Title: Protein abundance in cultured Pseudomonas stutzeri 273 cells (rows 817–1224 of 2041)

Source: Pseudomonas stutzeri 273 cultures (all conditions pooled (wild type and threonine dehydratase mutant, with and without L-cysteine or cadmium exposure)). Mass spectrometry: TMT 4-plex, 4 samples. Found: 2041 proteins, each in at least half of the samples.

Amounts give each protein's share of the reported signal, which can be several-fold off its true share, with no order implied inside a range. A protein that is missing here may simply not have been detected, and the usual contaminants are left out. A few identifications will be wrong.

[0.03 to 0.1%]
gene_name	accession	description
A3710_05335	A0A0D7E3Z6	Iron-sulfur cluster assembly scaffold protein IscU
apaH	A0A172WQB8	Bis(5-nucleosyl)-tetraphosphatase, symmetrical
apt	A0A172WUL1	Adenine phosphoribosyltransferase
BSR09_05860	A0A172WNU7	Signaling pathway modulator ZraP
CH92_02335	W8RPQ5	Chemotaxis protein CheY
CH92_02760	W8QU50	UPF0229 protein CH92_02760
CH92_10605	W8R7J1	C4-dicarboxylate ABC transporter
CH92_10800	W8QY72	DNA-binding protein HU
CH92_12590	W8RUX7	MarR family transcriptional regulator
CH92_19735	W8RYJ6	Chemotaxis protein CheY
cysB	W8RT60	CysB family transcriptional regulator
cysS	A0A172WUI8	Cysteine--tRNA ligase
dapA	A0A172WTK7	4-hydroxy-tetrahydrodipicolinate synthase
def	W8QTL1	Peptide deformylase
frr	W8QWR0	Ribosome-recycling factor
gcvP	A0A172WMJ8	Glycine dehydrogenase (decarboxylating)
glk	A0A172WTS4	Glucokinase
gpsA	A0A172WWB2	Glycerol-3-phosphate dehydrogenase
hfq	W8REF2	RNA-binding protein Hfq
hscB	A0A172WKJ9	Co-chaperone protein HscB homolog
hslO	A0A172WMS9	33 kDa chaperonin
ihfB	W8RVN7	Integration host factor subunit beta
ilvA	A0A172WPE3	L-threonine dehydratase
lipA	W8R2A9	Lipoyl synthase
lysA	A0A172WQ72	Diaminopimelate decarboxylase
miaB	A0A172WM23	tRNA-2-methylthio-N(6)-dimethylallyladenosine synthase
minC	A0A172WTR3	Probable septum site-determining protein MinC
minE	W8QXR0	Cell division topological specificity factor
mraZ	A0A172WLA0	Transcriptional regulator MraZ
msbA	A0A172WWV6	Lipid A export ATP-binding/permease protein MsbA
murG	A0A172WL03	UDP-N-acetylglucosamine--N-acetylmuramyl-(pentapeptide) pyrophosphoryl-undecaprenol N-acetylglucosamine transferase
nagZ	A0A172WTG4	Beta-hexosaminidase
nqrB	W8RRY3	Na(+)-translocating NADH-quinone reductase subunit B
nqrC	A0A172WSQ0	Na(+)-translocating NADH-quinone reductase subunit C
PK34_05825	A0A0M2RST8	Antibiotic biosynthesis monooxygenase
PK34_05865	A0A0M2RN86	Aldehyde dehydrogenase
PK34_05885	A0A0M2RMG2	Alkene reductase
ppnP	A0A172WUF3	Pyrimidine/purine nucleoside phosphorylase
pqqB	A0A172WUU3	Coenzyme PQQ synthesis protein B
PS273GM_00300	A0A172WJV2	General stress protein 17M-like domain-containing protein
PS273GM_00430	A0A172WJS1	Inositol-1-monophosphatase
PS273GM_00470	A0A172WK39	tRNA N6-adenosine(37)-N6-threonylcarbamoyltransferase complex dimerization subunit TsaB
PS273GM_00485	A0A172WJT0	Pilin assembly protein
PS273GM_00535	A0A172WJU0	Short-chain dehydrogenase
PS273GM_00550	A0A172WKB5	Twin-arginine translocation pathway signal protein
PS273GM_00855	A0A172WK53	DUF2384 domain-containing protein
PS273GM_01565	A0A172WKC7	TonB-dependent receptor
PS273GM_01575	A0A172WKX1	Aminopeptidase
PS273GM_01675	A0A172WKE9	Peptidyl-prolyl cis-trans isomerase
PS273GM_01800	A0A172WKI0	Guanine deaminase
PS273GM_01850	A0A172WKN4	Cytochrome c domain-containing protein
PS273GM_01910	A0A172WKK0	Peptidase
PS273GM_02025	A0A172WKS8	Biotin carboxylase
PS273GM_02090	A0A172WKM7	Hypoxanthine-guanine phosphoribosyltransferase
PS273GM_02675	A0A172WLC1	Prepilin-type N-terminal cleavage/methylation domain-containing protein
PS273GM_02775	A0A172WL09	3-deoxy-D-manno-octulosonate 8-phosphate phosphatase KdsC
PS273GM_02795	A0A172WL05	RNA polymerase sigma-54 factor
PS273GM_03765	A0A172WLJ0	Riboflavin biosynthesis protein RibD
PS273GM_04245	A0A172WLY1	Dehydratase
PS273GM_04310	A0A172WLU3	Alcohol dehydrogenase
PS273GM_04610	A0A172WLY8	2-nitropropane dioxygenase
PS273GM_04695	A0A172WMH0	ABC transporter substrate-binding protein
PS273GM_05165	A0A172WMR1	Twitching motility protein PilT
PS273GM_05240	A0A172WMN4	Carbamate kinase
PS273GM_05480	A0A172WMG4	Phosphate-binding protein
PS273GM_05555	A0A172WMH2	Chemotaxis protein
PS273GM_05580	A0A172WMU5	Tricarboxylic transporter
PS273GM_05935	A0A172WMV0	LysR family transcriptional regulator
PS273GM_06005	A0A172WMQ5	Formate dehydrogenase
PS273GM_06525	A0A172WMY8	Histidine kinase
PS273GM_06595	A0A172WN14	3-hydroxyacyl-CoA dehydrogenase
PS273GM_06770	A0A172WN49	Copper-translocating P-type ATPase
PS273GM_06885	A0A172WNJ0	Transcriptional regulator
PS273GM_07090	A0A172WNA4	Biotin-independent malonate decarboxylase subunit beta
PS273GM_07215	A0A172WNB6	Uncharacterized protein
PS273GM_07510	A0A172WNN8	Peptidase S8/S53 domain-containing protein
PS273GM_07705	A0A172WNW3	Ectoine/hydroxyectoine ABC transporter ATP-binding protein EhuA
PS273GM_07755	A0A172WNY6	Peptidoglycan-binding protein
PS273GM_08125	A0A172WNP1	Cytochrome c oxidase subunit 2
PS273GM_08285	A0A172WPD3	NADP transhydrogenase subunit alpha
PS273GM_08750	A0A172WWR0	Ectoine hydroxylase
PS273GM_08860	A0A172WP78	Lipocalin
PS273GM_09455	A0A172WPS3	Cobalamin biosynthesis protein CobQ
PS273GM_10255	A0A172WPX2	Transcriptional regulator
PS273GM_10535	A0A172WPZ6	Peptidase
PS273GM_10545	A0A172WQ81	Pilus assembly protein PilN
PS273GM_10755	A0A172WQE8	SpoVR family protein
PS273GM_10925	A0A172WQ69	Uncharacterized AAA domain-containing protein ycf46
PS273GM_11270	A0A172WQD2	Flagellar motor protein MotA
PS273GM_11310	A0A172WQF6	Zinc-binding protein
PS273GM_11650	A0A172WQJ9	Peptidase M19
PS273GM_11795	A0A172WX51	Diguanylate cyclase
PS273GM_11870	A0A172WQQ7	Cytochrome C peroxidase
PS273GM_11905	A0A172WR89	Octaprenyl-diphosphate synthase
PS273GM_12050	A0A172WQR7	Exonuclease SbcC
PS273GM_12085	A0A172WQQ3	Peptidase
PS273GM_12310	A0A172WQU6	Cyclic nucleotide-binding protein
PS273GM_12350	A0A172WRH6	Copper ABC transporter ATP-binding protein
PS273GM_13490	A0A172WRW9	Acetyl-CoA acetyltransferase
PS273GM_13535	A0A172WRW4	histidine kinase
PS273GM_14235	A0A172WSB4	Aminomethyltransferase
PS273GM_14280	A0A172WSA1	Signal peptidase I
PS273GM_14475	A0A172WRY3	NgoFVII family restriction endonuclease
PS273GM_15385	A0A172WSF0	DUF3618 domain-containing protein
PS273GM_15495	A0A172WT24	DNA-binding response regulator
PS273GM_15505	A0A172WT23	Ferredoxin--NADP(+) reductase
PS273GM_15535	A0A172WWZ8	EstA family serine hydrolase
PS273GM_16270	A0A172WTG8	Succinyldiaminopimelate transaminase
PS273GM_16280	A0A172WTN4	Dehydrogenase
PS273GM_16355	A0A172WSW9	Histidine triad (HIT) protein
PS273GM_16760	A0A172WT37	Transporter
PS273GM_16905	A0A172WTG7	Cytochrome c-type protein
PS273GM_17175	A0A172WTB1	TetR family transcriptional regulator
PS273GM_17675	A0A172WU57	Pilus assembly protein
PS273GM_17680	A0A172WTK8	Fused response regulator/phosphatase
PS273GM_17810	A0A172WTN6	VWA domain-containing protein
PS273GM_17900	A0A172WTP9	Ketoglutarate semialdehyde dehydrogenase
PS273GM_17910	A0A172WTW2	C4-dicarboxylate ABC transporter substrate-binding protein
PS273GM_18985	A0A172WUZ9	Lysine decarboxylase
PS273GM_19365	A0A172WUF5	Efflux transporter periplasmic adaptor subunit
PS273GM_19430	A0A172WUG0	Trehalose synthase
PS273GM_19785	A0A172WUM0	Arsenical resistance protein ArsH
PS273GM_19795	A0A172WUX6	Glyceraldehyde-3-phosphate dehydrogenase
PS273GM_19920	A0A172WVB0	Amino acid ABC transporter substrate-binding protein
PS273GM_20105	A0A172WV39	Chemotaxis protein
PS273GM_20365	A0A172WUZ3	DUF4935 domain-containing protein
PS273GM_20515	A0A172WX76	LysR family transcriptional regulator
PS273GM_20820	A0A172WXF0	diguanylate cyclase
PS273GM_21360	A0A172WW25	Cupin
PS273GM_21720	A0A172WW73	Succinate dehydrogenase iron-sulfur subunit
PS273GM_21825	A0A172WVX2	Lipoprotein YgdI/YgdR-like SH3-like domain-containing protein
PS273GM_21845	A0A172WW18	DUF883 domain-containing protein
PS273GM_21900	A0A172WWA0	Uncharacterized protein
PS273GM_22160	A0A172WW16	Bifunctional folylpolyglutamate synthase/dihydrofolate synthase
PS273GM_22310	A0A172WVW2	Chemotaxis protein
PS273GM_22335	A0A172WWA7	Pilus assembly protein PilZ
PS273GM_22710	A0A172WXH8	Uncharacterized protein
PS273GM_22715	A0A172WWT8	Glutathione S-transferase
PS273GM_22795	A0A172WWT3	Heme lyase CcmF/NrfE family subunit
PS273GM_22840	A0A172WW77	Chemotaxis protein
PS273GM_22855	A0A172WWT0	Cobalamin biosynthesis protein CobQ
PS273GM_23120	A0A172WWM9	ATPase
PSTAB_3365	F8GZK2	RNA-binding protein
purD	A0A172WKU3	Phosphoribosylamine--glycine ligase
rhlB	A0A172WXJ0	ATP-dependent RNA helicase RhlB
rlmN	A0A172WK82	Dual-specificity RNA methyltransferase RlmN
rplF	A0A172WQU8	50S ribosomal protein L6
rpsS	W8QUC2	30S ribosomal protein S19
UF78_02055	A0A0D9AV67	Acetylglutamate kinase
zipA	A0A172WUD6	Cell division protein ZipA

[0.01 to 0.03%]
gene	accession	name
aceK	A0A172WTU9	Isocitrate dehydrogenase kinase/phosphatase
acsA	A0A172WTE2	Acetyl-coenzyme A synthetase
apeB	A0A172WTG2	Probable M18 family aminopeptidase 2
argA	A0A172WMT6	Amino-acid acetyltransferase
azoR	A0A172WK06	FMN-dependent NADH-azoreductase
bamB	A0A172WX57	Outer membrane protein assembly factor BamB
betA	A0A172WU45	Oxygen-dependent choline dehydrogenase
bioB	A0A172WLY9	Biotin synthase
BSR09_14385	W8QW80	DnaA regulatory inactivator Hda
BSR09_17260	A0A172WT15	Hybrid sensor histidine kinase/response regulator
CAQ69_20745	A0A172WR75	UvrABC system protein A
CAQ69_20855	A0A172WS22	Benzoate 1,2-dioxygenase small subunit
CAQ69_20875	A0A210XPI7	Catechol 2,3-dioxygenase
CAQ69_20890	A0A0S2UP07	2-hydroxypent-2-4-dienoate hydratase PheE
CH92_02895	W8R727	Peroxiredoxin
CH92_05530	W8QWC5	RNA polymerase sigma factor
CH92_06815	W8QW40	UPF0434 protein CH92_06815
CH92_07360	W8R5W6	Recombinase RmuC
CH92_08155	W8RSQ0	BolA family transcriptional regulator
CH92_08285	W8R9Q0	Anti-anti-sigma factor
CH92_16970	W8RDX3	Cytochrome b
cmk	A0A172WTY5	Cytidylate kinase
cpoB	A0A172WSY5	Cell division coordinator CpoB
csrA	W8QWQ3	Carbon storage regulator homolog
dgt	A0A172WSY8	Probable deoxyguanosinetriphosphate triphosphohydrolase
ectC	A0A172WP34	L-ectoine synthase
efp	W8RVP1	Elongation factor P
engB	W8RYT1	Probable GTP-binding protein EngB
fabZ	W8R8R6	3-hydroxyacyl-[acyl-carrier-protein] dehydratase FabZ
fcl	A0A172WSZ4	GDP-L-fucose synthase
fni	A0A172WLZ6	Isopentenyl-diphosphate delta-isomerase
ftsH	A0A172WLK2	ATP-dependent zinc metalloprotease FtsH
gatA	A0A172WWI8	Glutamyl-tRNA(Gln) amidotransferase subunit A
glgE	A0A172WUM6	Alpha-1,4-glucan:maltose-1-phosphate maltosyltransferase
gph	A0A172WQ64	Phosphoglycolate phosphatase
greA	A0A172WRT4	Transcription elongation factor GreA
hisB	W8R319	Imidazoleglycerol-phosphate dehydratase
hisC	A0A172WL01	Histidinol-phosphate aminotransferase
infA	W8QXD6	Translation initiation factor IF-1
ispF	A0A172WX22	2-C-methyl-D-erythritol 2,4-cyclodiphosphate synthase
kdsB	A0A172WSR3	3-deoxy-manno-octulosonate cytidylyltransferase
livM	W8RA86	Leucine/isoleucine/valine transporter permease subunit
lolD	A0A172WX99	Lipoprotein-releasing system ATP-binding protein LolD
lptE	A0A172WLR1	LPS-assembly lipoprotein LptE
metXS	A0A172WMG7	Homoserine O-succinyltransferase
metZ	A0A172WWK6	O-succinylhomoserine sulfhydrylase
mltG	A0A172WST6	Endolytic murein transglycosylase
moaA	A0A172WU94	GTP 3,8-cyclase
mtnD	A0A172WUK3	Acireductone dioxygenase
nahJ	Q9ZI54	2-hydroxymuconate tautomerase
nfi	A0A172WLB4	Endonuclease V
nfuA	W8QYN8	Fe/S biogenesis protein NfuA
nirQ	Q02441	Denitrification regulatory protein NirQ
nudJ	A0A172WVN4	Phosphatase NudJ
obgE	A0A172WQR9	GTPase Obg
pdhR	A0A172WRH5	Transcriptional regulator PdhR
pdxK	A0A172WUZ0	Pyridoxal kinase
pheS	A0A172WVW3	Phenylalanine--tRNA ligase alpha subunit
PK34_05920	A0A0M2RTW3	NADPH:quinone reductase
prfA	A0A172WKP7	Peptide chain release factor 1
proA	A0A172WWR9	Gamma-glutamyl phosphate reductase
proB	A0A172WQS4	Glutamate 5-kinase
prs	W8R152	Ribose-phosphate pyrophosphokinase
PS273GM_00030	A0A172WX34	Cysteine synthase
PS273GM_00035	A0A172WJL4	Gamma-glutamyltransferase
PS273GM_00065	A0A172WWL7	DNA-binding response regulator
PS273GM_00185	A0A172WWH0	DUF2855 domain-containing protein
PS273GM_00270	A0A172WJQ4	ArtI protein
PS273GM_00490	A0A172WJT1	Chromosome partitioning protein ParA
PS273GM_01050	A0A172WKG5	Uncharacterized protein
PS273GM_01140	A0A172WK54	Aminotransferase
PS273GM_01160	A0A172WKI9	GTP-binding protein
PS273GM_01235	A0A172WK91	Serine O-acetyltransferase
PS273GM_01355	A0A172WK89	Nucleoid-associated protein YejK
PS273GM_01620	A0A172WKD9	DUF1652 domain-containing protein
PS273GM_01670	A0A172WKF5	LysR family transcriptional regulator
PS273GM_01780	A0A172WKH4	Nucleoside 2-deoxyribosyltransferase
PS273GM_01835	A0A172WKI4	OHCU decarboxylase
PS273GM_01885	A0A172WKJ4	Diguanylate cyclase
PS273GM_01930	A0A172WKL3	Chemotaxis protein
PS273GM_01935	A0A172WKJ6	Efflux transporter periplasmic adaptor subunit
PS273GM_01960	A0A172WKK8	Heme iron utilization protein
PS273GM_01995	A0A172WL43	Diguanylate cyclase
PS273GM_02210	A0A172WKP9	Diguanylate cyclase
PS273GM_02240	A0A172WL20	Trehalose 6-phosphate phosphatase
PS273GM_02365	A0A172WL57	Aminoglycoside phosphotransferase domain-containing protein
PS273GM_02380	A0A172WL39	cAMP-binding protein
PS273GM_02385	A0A172WKY4	Iron(III) ABC transporter
PS273GM_02455	A0A172WX39	Hybrid sensor histidine kinase/response regulator
PS273GM_02745	A0A172WLB2	Anti-anti-sigma factor
PS273GM_02800	A0A172WLC2	Ribosomal subunit interface protein
PS273GM_03450	A0A172WLC6	Hybrid sensor histidine kinase/response regulator
PS273GM_03650	A0A172WLH7	Mn-containing catalase
PS273GM_03690	A0A172WLM1	Geranyl transferase
PS273GM_03750	A0A172WLH5	Riboflavin synthase subunit alpha
PS273GM_03850	A0A172WLW5	Glyoxalase
PS273GM_04060	A0A172WLU0	GntR family transcriptional regulator
PS273GM_04175	A0A172WLQ6	UPF0250 protein PS273GM_04175
PS273GM_04200	A0A172WLS1	Penicillin-binding protein 2
PS273GM_04230	A0A172WLX2	ATP-dependent protease
PS273GM_04535	A0A172WME0	Diguanylate cyclase
PS273GM_04785	A0A172WM33	Glycine cleavage system protein R
PS273GM_05025	A0A172WM68	Methylenetetrahydrofolate reductase
PS273GM_05415	A0A172WMC9	Glycerophosphodiester phosphodiesterase
PS273GM_05615	A0A172WMI4	Sigma-54-dependent Fis family transcriptional regulator
PS273GM_05785	A0A172WML4	Amino acid ABC transporter substrate-binding protein
PS273GM_05820	A0A172WMY6	Cell envelope biogenesis protein AsmA
PS273GM_05965	A0A172WN05	Histidine kinase
PS273GM_05970	A0A172WMU9	3(2),5-bisphosphate nucleotidase
PS273GM_06015	A0A172WN59	MolR family transcriptional regulator
PS273GM_06150	A0A172WN42	Thioesterase domain-containing protein
PS273GM_06325	A0A172WN17	ABC transporter permease
PS273GM_06380	A0A172WMT9	Fis family transcriptional regulator
PS273GM_06455	A0A172WN97	Gamma-glutamyl-gamma-aminobutyrate hydrolase
PS273GM_06490	A0A172WMV3	Diguanylate cyclase
PS273GM_06905	A0A172WND4	Thiol:disulfide interchange protein
PS273GM_06925	A0A172WN80	Two-component sensor histidine kinase
PS273GM_07790	A0A172WNM3	DUF883 domain-containing protein
PS273GM_08350	A0A172WNW5	NAD(P)-dependent oxidoreductase
PS273GM_08710	A0A172WPE2	Tim44-like domain-containing protein
PS273GM_08805	A0A172WP68	Transcriptional regulator
PS273GM_09385	A0A172WPE6	Fumarylacetoacetase-like C-terminal domain-containing protein
PS273GM_09415	A0A172WWR7	Phosphoserine phosphatase
PS273GM_09525	A0A172WQ10	Glycolate oxidase iron-sulfur subunit
PS273GM_09550	A0A172WPH4	Pyridine nucleotide-disulfide oxidoreductase
PS273GM_09555	A0A172WPZ8	Integration host factor
PS273GM_09585	A0A172WPF4	CoA-transferase
PS273GM_09735	A0A172WPW9	Initiator Rep protein WH1 domain-containing protein
PS273GM_09825	A0A172WQ54	Cytochrome C
PS273GM_10105	A0A172WQA7	LysR family transcriptional regulator
PS273GM_10275	A0A172WQ70	Ubiquinone biosynthesis accessory factor UbiK
PS273GM_10305	A0A172WPY1	HAD family hydrolase
PS273GM_10380	A0A172WQ90	Chemotaxis protein
PS273GM_10575	A0A172WQB9	Cell division protein
PS273GM_11245	A0A172WQW5	Single-stranded DNA-binding protein
PS273GM_11255	A0A172WQA0	NAD-dependent dehydratase
PS273GM_11365	A0A172WQG6	Nitrate reductase subunit alpha
PS273GM_11605	A0A172WR28	Glycine betaine/L-proline ABC transporter ATP-binding protein
PS273GM_11625	A0A172WR42	Electron transfer flavoprotein subunit beta
PS273GM_11630	A0A172WQR6	Electron transfer flavoprotein subunit alpha
PS273GM_12005	A0A172WQQ0	Glycine oxidase ThiO
PS273GM_12225	A0A172WRE4	Transporter
PS273GM_12255	A0A172WQT6	Diguanylate phosphodiesterase
PS273GM_12285	A0A172WR99	L-serine ammonia-lyase
PS273GM_12360	A0A172WQV5	NosL protein
PS273GM_12400	A0A172WQW8	Cytochrome C oxidase Cbb3
PS273GM_12605	A0A172WRG2	Zn-dependent hydrolase
PS273GM_12645	A0A172WR25	Cytochrome C
PS273GM_12660	A0A172WX68	LysR family transcriptional regulator
PS273GM_13185	A0A172WRX7	Coat protein
PS273GM_13635	A0A172WXH9	Alpha/beta hydrolase
PS273GM_13645	A0A172WRY1	C4-dicarboxylic acid transporter DauA
PS273GM_13700	A0A172WS17	Peptidase M48
PS273GM_13745	A0A172WS02	Two-component system response regulator
PS273GM_14915	A0A172WSX8	Iron-sulfur cluster carrier protein
PS273GM_14995	A0A172WST7	Pyruvate kinase
PS273GM_15000	A0A172WSL7	Hydroxypyruvate reductase
PS273GM_15010	A0A172WS96	Hydroxypyruvate isomerase
PS273GM_15090	A0A172WSI6	AraC family transcriptional regulator
PS273GM_15115	A0A172WSN8	Phosphate ABC transporter substrate-binding protein
PS273GM_15125	A0A172WSV3	Circadian clock protein KaiC
PS273GM_15285	A0A172WSY3	GntR family transcriptional regulator
PS273GM_15290	A0A172WSE2	Outer membrane beta-barrel protein
PS273GM_15395	A0A172WT04	Protein involved in RimO-mediated beta-methylthiolation of ribosomal protein S12 YcaO
PS273GM_15715	A0A172WSZ8	Uncharacterized protein
PS273GM_15875	A0A172WT98	Efflux transporter periplasmic adaptor subunit
PS273GM_15935	A0A172WT35	Alpha/beta hydrolase
PS273GM_15940	A0A172WTA6	Pirin family protein
PS273GM_16040	A0A172WTC6	Multidrug ABC transporter substrate-binding protein
PS273GM_16115	A0A172WTK5	Maf-like protein PS273GM_16115
PS273GM_16135	A0A172WT01	Malonyl CoA-acyl carrier protein transacylase
PS273GM_16170	A0A172WSZ6	DNA polymerase III subunit delta
PS273GM_16190	A0A172WST5	Class V aminotransferase
PS273GM_16460	A0A172WT94	Putative beta-barrel assembly-enhancing protease
PS273GM_16535	A0A172WSZ7	Hydroxyacid dehydrogenase
PS273GM_16845	A0A172WTB8	MSHA biogenesis protein MshE
PS273GM_16955	A0A172WT67	Phospho-2-dehydro-3-deoxyheptonate aldolase
PS273GM_16980	A0A172WX18	Chain-length determining protein
PS273GM_17010	A0A172WTD0	Aminotransferase DegT
PS273GM_17095	A0A172WTA2	HD-GYP domain-containing protein
PS273GM_17335	A0A172WU63	non-specific serine/threonine protein kinase
PS273GM_17450	A0A172WU13	NAD(P)H-quinone oxidoreductase
PS273GM_17885	A0A172WTP6	Selenoprotein
PS273GM_17995	A0A172WUI4	Translation initiation factor 2
PS273GM_18115	A0A172WU00	Pseudouridine synthase
PS273GM_18170	A0A172WUE2	Flagellin
PS273GM_18615	A0A172WUB7	Cytochrome c oxidase accessory protein CcoG
PS273GM_18620	A0A172WU83	Cbb3-type cytochrome c oxidase subunit
PS273GM_18800	A0A172WUF9	ABC transporter ATP-binding protein
PS273GM_18945	A0A172WUD9	Solute-binding protein family 5 domain-containing protein
PS273GM_18950	A0A172WXC1	ABC transporter substrate-binding protein
PS273GM_18955	A0A172WX75	Histidine kinase
PS273GM_19145	A0A172WUH6	Uncharacterized protein
PS273GM_19345	A0A172WUZ6	RND transporter
PS273GM_19465	A0A172WUH4	LysR family transcriptional regulator
PS273GM_19525	A0A172WV93	Uncharacterized protein
PS273GM_19580	A0A172WUQ6	Chemotaxis protein
PS273GM_19630	A0A172WUK7	Aldehyde dehydrogenase
PS273GM_19650	A0A172WUV6	Protein TctC
PS273GM_19840	A0A172WUN0	NADH:flavin oxidoreductase
PS273GM_20025	A0A172WV31	Coenzyme PQQ biosynthesis protein PqqF
PS273GM_20075	A0A172WV41	DUF1722 domain-containing protein
PS273GM_20080	A0A172WVE4	Helix-turn-helix-type transcriptional regulator
PS273GM_20185	A0A172WXH1	TonB-dependent receptor
PS273GM_20290	A0A172WUW2	D-threo-aldose 1-dehydrogenase
PS273GM_20440	A0A172WV56	Acyl-CoA dehydrogenase
PS273GM_20445	A0A172WXF1	Long-chain fatty acid--CoA ligase
PS273GM_20585	A0A172WVC8	Methyl-accepting chemotaxis protein
PS273GM_20710	A0A172WVF1	3-oxoadipate enol-lactonase
PS273GM_20715	A0A172WVQ6	3-oxoadipyl-CoA thiolase
PS273GM_20755	A0A172WVP7	Acetyl-CoA acetyltransferase
PS273GM_20900	A0A172WVF3	dTDP-4-dehydrorhamnose reductase
PS273GM_21040	A0A172WVW7	Chemotaxis protein CheW
PS273GM_21060	A0A172WVF9	Acetyltransferase
PS273GM_21185	A0A172WVB9	X-Pro dipeptidase
PS273GM_21365	A0A172WVH6	GNAT family acetyltransferase
PS273GM_21455	A0A172WW29	Inactive transglutaminase fused to 7 transmembrane helices
PS273GM_21795	A0A172WW97	Gamma-glutamylputrescine oxidoreductase
PS273GM_22025	A0A172WWI7	Photosynthesis system II assembly factor Ycf48/Hcf136-like domain-containing protein
PS273GM_22050	A0A172WVT2	Serine/threonine protein phosphatase
PS273GM_22085	A0A172WXP1	Polyketide cyclase
PS273GM_22325	A0A172WVY0	Flagellar biosynthesis anti-sigma factor FlgM
PS273GM_22415	A0A172WW05	Threonine aldolase
PS273GM_22450	A0A172WWL4	Long-chain fatty acid transport protein
PS273GM_22720	A0A172WWC4	AAA family ATPase
PS273GM_22750	A0A172WWG9	DNA repair protein
PS273GM_22760	A0A172WW66	Sigma-54-dependent Fis family transcriptional regulator
PS273GM_22945	A0A172WW98	Flagellar motor switch protein FliM
PS273GM_22965	A0A172WWV2	Fused response regulator/phosphatase
PS273GM_22985	A0A172WWG1	Flagellar assembly protein FliH
PS273GM_22990	A0A172WWA9	Flagellar motor switch protein FliG
PS273GM_23105	A0A172WWH4	Co-chaperone DjlA N-terminal domain-containing protein
PS273GM_23230	A0A172WWP5	Nucleoprotein/polynucleotide-associated enzyme
pstB	A0A172WMS6	Phosphate import ATP-binding protein PstB
ptxD	O69054	Phosphonate dehydrogenase
purK	A0A172WMT5	N5-carboxyaminoimidazole ribonucleotide synthase
putA	A0A172WUU2	Bifunctional protein PutA
pyrC	A0A172WRZ9	Dihydroorotase
pyrE	A0A172WPH3	Orotate phosphoribosyltransferase
queG	A0A172WWM1	Epoxyqueuosine reductase
rimM	A0A172WRX8	Ribosome maturation factor RimM
rlmB	A0A172WLP3	23S rRNA (guanosine-2-O-)-methyltransferase RlmB
rlmD	W8RVW6	23S rRNA (uracil(1939)-C(5))-methyltransferase RlmD
rplD	W8R771	50S ribosomal protein L4
rpmE	A0A1S8EWY1	50S ribosomal protein L31
rpoZ	W8QUI2	DNA-directed RNA polymerase subunit omega
rpsO	A0A172WRM8	30S ribosomal protein S15
rsfS	A0A172WLS2	Ribosomal silencing factor RsfS
smpB	W8RQS1	SsrA-binding protein
tadA	A0A172WJW0	tRNA-specific adenosine deaminase
thrB	A0A172WP16	Homoserine kinase
tpiA	A0A172WRJ4	Triosephosphate isomerase
treF	A0A172WME6	Alpha,alpha-trehalase
trkA	W8RNL9	Potassium transporter peripheral membrane component
ttcA	A0A172WX96	tRNA 2-thiocytidine biosynthesis protein TtcA
upp	A0A172WKN5	Uracil phosphoribosyltransferase
uvrB	A0A172WTV7	UvrABC system protein B
xylB	A0A172WU50	Xylulose kinase